== timm13 (Mitochondrial import inner membrane translocase subunit), Xenopus tropicalis ==

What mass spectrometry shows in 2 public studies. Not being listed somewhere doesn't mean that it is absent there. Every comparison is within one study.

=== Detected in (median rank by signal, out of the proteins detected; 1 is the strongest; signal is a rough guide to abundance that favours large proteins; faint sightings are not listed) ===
- toe tip; no. 720 of 2300 (1 study)
- embryo; no. 1300 of 1900 (1 study)

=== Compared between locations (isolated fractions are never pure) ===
- Xenopus tropicalis | clawless outer toe tips vs back skin | quantified only in clawless toe (n=3)